Small molecules in plasma of female Snell normal littermate mice (negative-mode LC-MS)

The plasma comes from young adult female mice fasted for 4 hours. These animals are normal littermates of Snell dwarf mice. Snell dwarfs carry a Pit1 (Pou1f1) mutation and lack growth hormone, prolactin and thyroid-stimulating hormone. Reversed-phase LC-MS in negative-ion mode favours free fatty acids, organic acids and bile acids.

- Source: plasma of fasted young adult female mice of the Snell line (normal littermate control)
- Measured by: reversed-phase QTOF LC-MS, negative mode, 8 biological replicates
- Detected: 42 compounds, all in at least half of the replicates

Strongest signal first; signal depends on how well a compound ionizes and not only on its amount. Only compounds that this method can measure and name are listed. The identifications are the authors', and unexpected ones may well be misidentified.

| rank | molecule |
| --- | --- |
| 1 | Docosahexaenoic acid |
| 2 | Palmitic acid |
| 3 | Linoleic acid |
| 4 | Palmitoleic acid |
| 5 | Stearic acid |
| 6 | Phenylalanine |
| 7 | Uric acid |
| 8 | Succinic acid |
| 9 | Pantothenic acid |
| 10 | Uridine |
| 11 | alpha-Linolenic acid |
| 12 | Leucine |
| 13 | N-Acetylphenylalanine |
| 14 | LPE 18:0 |
| 15 | Cholic acid |
| 16 | 3-Hydroxy-3-methylglutaric acid |
| 17 | Hyodeoxycholic acid |
| 18 | Thymidine |
| 19 | Glutaric acid |
| 20 | Heptadecanoic acid |
| 21 | 4-Pyridoxic acid |
| 22 | Oxalic acid |
| 23 | Benzoic acid |
| 24 | Histidine |
| 25 | Ursodiol |
| 26 | Taurine |
| 27 | Adipic acid |
| 28 | Glutamine |
| 29 | Lysine |
| 30 | Sebacic acid |
| 31 | Glutathione disulfide |
| 32 | dUMP |
| 33 | Behenic acid |
| 34 | Hexacosanoic acid |
| 35 | S-Adenosylhomocysteine |
| 36 | Aspartic acid |
| 37 | Kynurenic acid |
| 38 | Glycocholic acid |
| 39 | Tricosanoic acid |
| 40 | cis-Aconitic acid |
| 41 | Deoxyuridine |
| 42 | Xanthurenic acid |

The strongest features are free fatty acids, led by docosahexaenoic, palmitic and linoleic acid, followed by phenylalanine, uric acid and succinic acid. Trace features include kynurenic and xanthurenic acid from tryptophan breakdown.